Arabidopsis thaliana At2g20760 (Clathrin light chain 1) [Q9SKU1]

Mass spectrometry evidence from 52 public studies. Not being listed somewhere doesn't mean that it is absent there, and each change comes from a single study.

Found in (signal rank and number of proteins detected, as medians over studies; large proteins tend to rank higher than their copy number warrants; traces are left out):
cell suspension culture	no. 500 of 4800 (1 study)
mature pollen	no. 560 of 3700 (1 study)
cultured cells	no. 880 of 3500 (3 studies, 330 to 980)
whole plant	no. 1100 of 4600 (5 studies, 740 to 1900)
rosette	no. 1000 of 3800 (3 studies, 640 to 1200)
leaf epidermis	no. 1000 of 3700 (1 study)
seedling	no. 1200 of 4500 (14 studies, middle half 870 to 1400)
leaf	no. 1100 of 2900 (10 studies, middle half 900 to 1700)
seed	no. 1500 of 4400 (2 studies, 290 to 2700)
leaf epidermis (Arabidopsis thaliana with Fusarium graminearum)	no. 1300 of 3600 (1 study)
root	no. 2200 of 6600 (5 studies, 950 to 5000)
shoot	no. 2200 of 5200 (4 studies, 1200 to 2600)
dry seed	no. 1700 of 2800 (1 study)

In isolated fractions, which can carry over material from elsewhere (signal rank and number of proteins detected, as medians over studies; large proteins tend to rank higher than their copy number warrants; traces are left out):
cultured cells, clathrin-coated vesicles	no. 12 of 3400 (1 study)
root, plasma membrane	no. 380 of 4800 (1 study)
seedling, heat-stable proteome	no. 170 of 650 (1 study)
leaf, membranes	no. 430 of 2600 (1 study)
seed, polysomes	no. 1400 of 5300 (1 study)
seed, monosomes	no. 1800 of 6300 (1 study)

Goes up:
6-day-old Arabidopsis thaliana Col-0 seedlings; lincomycin vs untreated, in Col-0: 1.8× (n=3)
6-day-old Arabidopsis thaliana gun1-102 mutant seedlings; lincomycin vs untreated, in gun1-102 mutant: 2× (n=3)

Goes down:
seeds of Arabidopsis thaliana accession Cvi-0; imbibed (48 h) vs after-ripened seeds, monosomal fraction: 2.2× (n=3)
seeds of Arabidopsis thaliana accession Cvi-0 vs seeds of Arabidopsis thaliana accession Col-0; Cvi-0 vs Col-0, imbibed seeds, polysomal fraction: 2.2× (n=3)

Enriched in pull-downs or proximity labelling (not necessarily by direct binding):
anti-GFP pull-downs from 5-day-old Arabidopsis thaliana seedlings; TML-GFP pull-down vs Col-0 control pull-down: 19× (n=3)
anti-GFP pull-downs from 5-day-old Arabidopsis thaliana seedlings; TML-AP-2μ-linker-GFP pull-down vs Col-0 control pull-down: 4.7× (n=3)
streptavidin pull-downs from biotin-treated rhm1-1 mutant seedlings expressing TurboID-YFP-LTI6b vs streptavidin pull-downs from biotin-treated rhm1-1 mutant seedlings without TurboID construct; TurboID-YFP-LTI6b pull-down vs untagged rhm1-1 background: 7.3× (n=3)